**vamp1, VAMP/synaptobrevin in Danio rerio**

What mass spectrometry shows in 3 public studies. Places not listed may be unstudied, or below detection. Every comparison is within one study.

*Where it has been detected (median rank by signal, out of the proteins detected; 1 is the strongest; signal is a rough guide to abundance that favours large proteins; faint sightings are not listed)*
• eye  #780 of 2700 (1 study)
• embryo  #1800 of 7700 (1 study)
• larva  #3000 of 6000 (1 study)

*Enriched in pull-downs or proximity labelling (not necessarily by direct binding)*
• AHA-labeled (4 mM, 48 h) vs unlabeled control [BONCAT (DBCO-agarose click) pull-downs from whole zebrafish larvae]: quantified only in AHA 48 h (n=3)